Title: Staphylococcus aureus SAOUHSC_02400 (PTS system mannitol-specific EIICB component)

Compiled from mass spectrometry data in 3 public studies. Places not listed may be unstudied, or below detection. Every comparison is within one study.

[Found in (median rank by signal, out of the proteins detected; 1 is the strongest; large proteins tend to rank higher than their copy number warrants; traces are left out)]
cultured cells  no. 980 of 1500 (1 study)

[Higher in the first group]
A549 cell infection environment vs TSB medium — ciprofloxacin-resistant Staphylococcus aureus (strain NCTC 8325 background) — quantified only in Cip-R A549 (n=3)
monensin-resistant mutant 2 vs susceptible parent strain — Staphylococcus aureus USA300 JE2 strains grown in Mueller-Hinton broth — 3.1-fold (n=2)
monensin-resistant mutant 3 vs susceptible parent strain — Staphylococcus aureus USA300 JE2 strains grown in Mueller-Hinton broth — 1.3-fold (n=2)
monensin-resistant mutant 4 vs susceptible parent strain — Staphylococcus aureus USA300 JE2 strains grown in Mueller-Hinton broth — 1.7-fold (n=2)
3.13 µM I16 vs DMSO, exponential phase — Staphylococcus aureus NCTC 8325 cultures in exponential growth phase — 1.5-fold (n=3)